**BP0141 – Probable iron-sulfur binding oxidase in Bordetella pertussis**

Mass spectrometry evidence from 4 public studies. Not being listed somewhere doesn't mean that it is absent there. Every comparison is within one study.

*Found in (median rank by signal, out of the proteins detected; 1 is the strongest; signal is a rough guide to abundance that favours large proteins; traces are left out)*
- cultured cells; rank 990 of 1500 (3 studies, 450 to 1600)

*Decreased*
- Bordetella pertussis Tohama I cultured in Steiner-Scholte medium | iron-depleted vs iron-replete medium, wild type | quantified only in WT iron-replete (n=4)
- Bordetella pertussis Tohama I cultured in Steiner-Scholte medium | iron-depleted vs iron-replete medium, hfq mutant | quantified only in hfq mutant iron-replete (n=4)